LOC100807909, MICOS complex subunit MIC60 in Glycine max

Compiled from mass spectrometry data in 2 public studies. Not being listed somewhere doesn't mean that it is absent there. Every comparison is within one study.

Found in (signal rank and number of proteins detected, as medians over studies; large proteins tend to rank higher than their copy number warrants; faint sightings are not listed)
root — rank 1400 of 5500 (1 study)
radicle — rank 2000 of 3100 (1 study)

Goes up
roots including hypocotyl of 4-day-old soybean seedlings, cultivar Enrei | flooding (2 days) vs non-flooded, in wild type | 1.5× (n=3)